**pyruvate decarboxylase (LOC100782747), Glycine max [A0A0R0F259]**

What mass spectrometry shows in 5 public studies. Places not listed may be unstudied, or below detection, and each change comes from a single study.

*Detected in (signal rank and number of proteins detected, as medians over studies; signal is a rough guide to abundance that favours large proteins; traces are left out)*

- seed	rank 290 of 3500 (1 study)
- alternative protein food	rank 380 of 4300 (1 study)
- radicle	rank 330 of 3100 (1 study)
- tofu	rank 240 of 1300 (1 study)
- miso (microbial community with Glycine max)	rank 480 of 1200 (1 study)
- root	rank 1700 of 5500 (1 study)

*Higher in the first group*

- flooding (2 days) vs non-flooded, in wild type — roots including hypocotyl of 4-day-old soybean seedlings, cultivar Enrei — 2.6× (n=3)
- flooding (2 days) vs non-flooded, in mutant line — roots including hypocotyl of 4-day-old soybean seedlings, flooding-tolerant mutant line — 3.5× (n=3)